Kcnk1 Potassium channel subfamily K member 1 in Mus musculus

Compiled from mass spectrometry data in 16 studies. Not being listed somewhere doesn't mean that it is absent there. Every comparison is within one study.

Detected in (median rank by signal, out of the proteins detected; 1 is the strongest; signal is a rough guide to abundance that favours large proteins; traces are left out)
- cerebellum  no. 2000 of 5700 (2 studies, 1500 to 2500)
- hippocampal neurons  no. 2500 of 8000 (1 study)
- brain endothelial cells  no. 3100 of 5500 (3 studies, 1700 to 3900)
- pancreatic cancer organoids  no. 3000 of 5100 (1 study)
- small cell lung cancer cells  no. 3200 of 5700 (1 study)
- intestinal epithelial cells  no. 4500 of 7300 (1 study)
- kidney  no. 4700 of 7300 (2 studies, 4400 to 5100)

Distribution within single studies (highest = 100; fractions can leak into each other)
- fractions of 4T1 cells: motile vesicles 100, 2800 g pellet 89, large extracellular vesicles 48, blebbisomes 48, down to small extracellular vesicles 14

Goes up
- brain of C57BL/6J mice | 4 weeks vs 1 week of age | 2.4-fold (n=9)
- mouse embryonic stem cells (E14TG2a) differentiated towards epiblast-like cells | 48 h of epiblast-like cell induction vs untreated | quantified only in 48 h (n=4)
- mouse embryonic stem cells (E14TG2a) differentiated towards epiblast-like cells | 72 h of epiblast-like cell induction vs untreated | quantified only in 72 h (n=4)
- kidney of C57BL/6J mice | 4 weeks vs 1 week of age | 2-fold (n=10)

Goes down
- mini-gut organoids grown from mouse Lgr5+ intestinal stem cells in Matrigel | differentiated enterocyte-like state (Wnt inhibition with IWP-2) vs crypt-like state (Wnt stimulation with CHIR99021) | 1.7-fold (n=3)

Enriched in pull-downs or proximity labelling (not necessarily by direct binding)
- biotinylated proteins captured from hippocampal CA1 pyramidal neurons of mice | PSD95 intrabody-TurboID vs control TurboID, wild-type mice, 1 month | quantified only in WT 1m PSD95 (n=4)
- primary hippocampal neurons from wild-type neonatal mice cultured to DIV12, biotinylated by antibody-guided proximity labeling | anti-IgLON5 antibody-induced IgLON5 cluster proximity labeling vs control IgG labeling | 2.6-fold (n=4)

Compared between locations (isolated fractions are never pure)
- extracellular vesicles from mouse 4T1 breast cancer cells | MoVes vs small EVs | 8.1-fold higher (n=3)
- extracellular vesicles from mouse 4T1 breast cancer cells | MoVes vs large EVs | 1.8-fold higher (n=3)